## Trypanosoma brucei Tb927.8.6580 Succinate dehydrogenase [Tb927.8.6580:mRNA-p1]

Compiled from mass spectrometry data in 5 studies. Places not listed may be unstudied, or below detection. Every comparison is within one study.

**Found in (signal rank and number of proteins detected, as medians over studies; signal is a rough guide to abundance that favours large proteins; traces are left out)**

* cultured cells | #540 of 3700 (4 studies, 340 to 1100)
* bloodstream form | #1300 of 3900 (1 study)

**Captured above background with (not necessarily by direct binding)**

* streptavidin pull-downs from Trypanosoma brucei bloodstream forms | CARP3-BirA* proximity labelling vs control | 2.1x (n=3)